**POLR2I – DNA-directed RNA polymerase subunit, Gallus gallus**

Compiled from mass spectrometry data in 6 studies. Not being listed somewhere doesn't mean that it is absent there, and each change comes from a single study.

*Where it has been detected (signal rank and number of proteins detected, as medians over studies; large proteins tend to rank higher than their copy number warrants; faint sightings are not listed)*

• chondrogenic micromass culture  no. 2800 of 5900 (1 study)
• midbrain  no. 3300 of 5800 (1 study)
• DT40 cells  no. 3200 of 5100 (2 studies, 2300 to 4100)
• brain  no. 4100 of 6300 (1 study)

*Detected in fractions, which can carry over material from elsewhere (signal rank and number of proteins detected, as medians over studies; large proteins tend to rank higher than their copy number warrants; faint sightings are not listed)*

• cultured cells, chromosome scaffold  no. 67 of 300 (1 study)
• DT40 cells, chromatin  no. 660 of 5700 (1 study)

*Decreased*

• day 15 vs day 1 of chondrogenic culture, in chondrogenic micromass cultures from chicken embryonic limb bud chondroprogenitor cells: quantified only in Day 1 (n=3)
• day 6 vs day 1 of chondrogenic culture, in chondrogenic micromass cultures from chicken embryonic limb bud chondroprogenitor cells: quantified only in Day 1 (n=3)